== prpC (Citrate synthase), Bordetella pertussis ==

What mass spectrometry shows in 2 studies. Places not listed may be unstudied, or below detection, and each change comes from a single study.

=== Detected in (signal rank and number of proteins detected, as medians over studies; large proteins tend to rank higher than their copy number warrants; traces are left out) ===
* cultured cells  rank 1500 of 2300 (1 study)

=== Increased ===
* Bordetella pertussis Tohama I cultured in Steiner-Scholte medium | hfq deletion vs wild type, both in iron-depleted medium | quantified only in hfq mutant iron-depleted (n=4)
* Bordetella pertussis Tohama I cells grown in Stainer-Scholte medium | 50 mM MgSO4 modulating conditions vs non-modulating conditions, in wild type | 2.6-fold (n=5)

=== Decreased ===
* Bordetella pertussis Tohama I cultured in Steiner-Scholte medium | iron-depleted vs iron-replete medium, wild type | quantified only in WT iron-replete (n=4)